== Igk-V19-17 in Mus musculus ==

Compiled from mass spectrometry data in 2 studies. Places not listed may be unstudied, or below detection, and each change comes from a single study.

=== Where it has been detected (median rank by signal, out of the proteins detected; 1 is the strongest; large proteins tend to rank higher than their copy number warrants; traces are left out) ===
- sciatic nerve [rank 2100 of 6800 (2 studies, 1600 to 2600)]
- paw skin [rank 3900 of 6900 (2 studies)]

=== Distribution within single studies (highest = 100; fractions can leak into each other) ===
- sciatic nerve 100, dorsal root ganglion 54, paw skin 46

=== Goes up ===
- sciatic nerve of C57BL/6J mice | 14-week-old vs 4-week-old females | 2.2× (n=3)

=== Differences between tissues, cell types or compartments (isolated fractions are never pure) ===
- Mus musculus | dorsal spinal cord vs dorsal root ganglia | quantified only in DRG (n=6)